Saccharomyces cerevisiae Protein HOR7 (HOR7) [Q05827]

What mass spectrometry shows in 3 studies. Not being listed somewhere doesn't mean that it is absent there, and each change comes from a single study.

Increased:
wild-type Saccharomyces cerevisiae cells grown in SCD medium | tunicamycin (4 h) vs untreated | 1.8x (n=4)
wild-type Saccharomyces cerevisiae cells grown in SCD medium | rpn4 deletion vs wild type, both untreated | 4.2x (n=4)
clarified lysate of Saccharomyces cerevisiae BY4742 cells from log-phase culture | desiccated and rehydrated soluble fraction vs total lysate | 1.7x (n=3)

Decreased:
wild-type Saccharomyces cerevisiae cells grown in SCD medium | tunicamycin (4 h) vs untreated, in rpn4 deletion cells | 2.5x (n=4)
Saccharomyces cerevisiae cells | 2 h recovery vs YPE growth, wild type | 6.1x (n=3)